Rattus norvegicus Ndufv2 (NADH dehydrogenase [ubiquinone] flavoprotein 2, mitochondrial) [P19234]

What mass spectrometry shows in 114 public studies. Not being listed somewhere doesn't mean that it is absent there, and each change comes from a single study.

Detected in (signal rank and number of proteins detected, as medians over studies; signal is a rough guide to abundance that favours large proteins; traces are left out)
atrial cardiomyocytes — rank 69 of 4400 (1 study)
left ventricle — rank 98 of 5400 (1 study)
cerebellum molecular layer — rank 110 of 5100 (1 study)
cerebellar white matter — rank 120 of 4900 (1 study)
heart left ventricle — rank 98 of 3000 (6 studies, 59 to 190)
heart ventricle — rank 86 of 2100 (1 study)
muscle — rank 73 of 1400 (1 study)
skeletal muscle — rank 110 of 2600 (2 studies, 100 to 130)
submandibular gland — rank 180 of 4700 (1 study)
right atrium — rank 210 of 5700 (1 study)
kidney — rank 180 of 4000 (6 studies, 86 to 260)
right ventricle — rank 170 of 3200 (2 studies)
spinal dorsal horn — rank 130 of 1700 (1 study)
left atrium — rank 250 of 5600 (1 study)
cerebral cortex — rank 240 of 3900 (1 study)
heart — rank 180 of 2100 (14 studies, middle half 130 to 260)
visual cortex — rank 190 of 1900 (1 study)
spinal cord — rank 340 of 5500 (4 studies, 280 to 480)
cardiomyocytes — rank 300 of 3500 (4 studies, 180 to 630)
kidney tubules — rank 410 of 5900 (1 study)
nucleus accumbens — rank 410 of 5900 (2 studies, 310 to 520)
bone marrow mesenchymal stromal cells — rank 500 of 7300 (1 study)
plantaris muscle — rank 200 of 1100 (1 study)
brain — rank 350 of 3200 (9 studies, middle half 200 to 460)
glomerulus — rank 510 of 6200 (1 study)
hippocampus — rank 420 of 4000 (11 studies, middle half 340 to 670)
testis — rank 370 of 3000 (4 studies, 260 to 570)
tibialis anterior muscle — rank 180 of 640 (1 study)
trigeminal ganglion — rank 510 of 4800 (1 study)
medial amygdala — rank 520 of 4500 (1 study)
neocortex — rank 520 of 3300 (1 study)
liver — rank 530 of 3300 (13 studies, middle half 440 to 800)
Sertoli cells — rank 640 of 4400 (1 study)
prostate — rank 600 of 3900 (1 study)
cortical neurons — rank 590 of 3300 (2 studies, 460 to 730)
gastrocnemius muscle — rank 210 of 400 (1 study)
medial prefrontal cortex — rank 710 of 4500 (1 study)
cochlea — rank 500 of 2000 (1 study)
frontal cortex — rank 930 of 5800 (2 studies, 640 to 1200)
lung — rank 890 of 5100 (3 studies, 580 to 2000)
lateral septum — rank 800 of 3800 (1 study)
spleen — rank 670 of 2600 (1 study)
primary hepatocytes — rank 640 of 2200 (1 study)
spermatids — rank 890 of 4200 (1 study)
cardiac fibroblasts — rank 740 of 2800 (1 study)
spermatocytes — rank 920 of 4300 (1 study)
INS-1E cells — rank 1100 of 6300 (2 studies, 690 to 1600)
primitive heart tube — rank 1200 of 7100 (1 study)
biotube graft — rank 630 of 1600 (1 study)
colon — rank 750 of 1800 (1 study)
INS-1 cells — rank 1200 of 4600 (1 study)
INS-1 832/13 cells — rank 1000 of 3200 (1 study)
neurointermediate lobe of pituitary — rank 1700 of 7400 (2 studies, 1600 to 1800)
cardiomyocyte-neuron co-culture — rank 1000 of 2500 (1 study)
NR8383 cells — rank 1600 of 6000 (1 study)
ependymal cells — rank 710 of 1100 (1 study)
cultured neuronal cells — rank 1700 of 6300 (1 study)
oligodendrocyte precursor cells — rank 1200 of 3400 (1 study)
C6 cells — rank 790 of 1300 (1 study)
NR8383 macrophages — rank 870 of 1300 (1 study)
heart primordium — rank 2100 of 7200 (1 study)
astrocytes — rank 1500 of 3700 (1 study)
ovary — rank 1500 of 2400 (1 study)
RCS cells — rank 1900 of 3400 (1 study)
PC12 cells — rank 2000 of 3600 (1 study)
thymus — rank 2200 of 3800 (1 study)

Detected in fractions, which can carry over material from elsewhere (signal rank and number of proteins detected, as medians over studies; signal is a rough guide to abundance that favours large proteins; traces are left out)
right ventricle, mitochondria — rank 23 of 2500 (1 study)
kidney, mitochondria — rank 41 of 810 (1 study)
INS-1E cells, nucleus — rank 330 of 9300 (1 study)
prefrontal cortex, synaptosomes — rank 160 of 1800 (1 study)
liver, microsomes — rank 320 of 5400 (1 study)
heart, mitochondria — rank 140 of 790 (1 study)
hippocampus, synaptosomes — rank 230 of 2100 (1 study)
striatum, membranes — rank 250 of 2400 (1 study)
frontal cortex, synaptosomes — rank 780 of 6700 (1 study)
spermatids, manchette — rank 410 of 1700 (1 study)
L6 myoblasts, membranes — rank 990 of 6200 (1 study)
INS-1E cells, membranes — rank 1300 of 9300 (1 study)
hippocampus, synaptoneurosomes — rank 950 of 3800 (1 study)

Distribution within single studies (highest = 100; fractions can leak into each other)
left ventricle 100, right ventricle 45, right atrium 34, left atrium 25
heart 100, skeletal muscle 38, kidney 20, brain 18, down to lung 2
kidney 100, skeletal muscle 72, testis 24, lung 10
kidney 100, brain 93, liver 49, testis 35
fractions of INS-1E cells: nucleus 100, membranes 11, whole 10, cytoplasm 1

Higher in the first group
collagenase (24 h) vs untreated — precision-cut liver slices from adult Wistar rats cultured ex vivo — 1.5-fold (n=3)
Torin1 vs untreated, wild type — rat RCS chondrosarcoma cells — 1.6-fold (n=4)

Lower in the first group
7-day myotubes vs undifferentiated myoblasts — membrane-enriched fraction of rat L6 myoblast cell line differentiated into myotubes — 1.4-fold (n=3)
Tbx18 transduction vs GFP transduction — neonatal rat ventricular myocytes in culture — 1.4-fold (n=5)

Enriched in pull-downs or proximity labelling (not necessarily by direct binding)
PDE2A2-mCherry pull-down vs mCherry alone — RFP-Trap pull-downs from neonatal rat ventricular myocytes — 2-fold (n=3)

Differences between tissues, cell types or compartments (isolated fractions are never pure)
brain vs liver — Rattus norvegicus — 1.9-fold higher (n=3)
cardiac fibroblasts vs cardiomyocytes — Rattus norvegicus — 2.5-fold lower (n=3)
cytoplasm vs total lysate — Rattus norvegicus INS-1E cells — 35-fold lower (n=3)
nucleus vs total lysate — Rattus norvegicus INS-1E cells — 9.2-fold higher (n=3)
kidney vs lung — Rattus norvegicus — 13-fold higher (n=8, technical repeats)
kidney vs liver — Rattus norvegicus — 1.9-fold higher (n=3)
left atrium vs left ventricle — heart tissue of rats — 4-fold lower (n=3)
liver vs brain — Rattus norvegicus — 2.2-fold lower (n=8, technical repeats)
lung vs kidney — Rattus norvegicus — 10-fold lower (n=4)
skeletal muscle vs liver, both fresh frozen — Rattus norvegicus — 7.7-fold higher (n=4)
skeletal muscle vs heart — Rattus norvegicus — 2.2-fold lower (n=8, technical repeats)
testis vs kidney — Rattus norvegicus — 4.1-fold lower (n=4)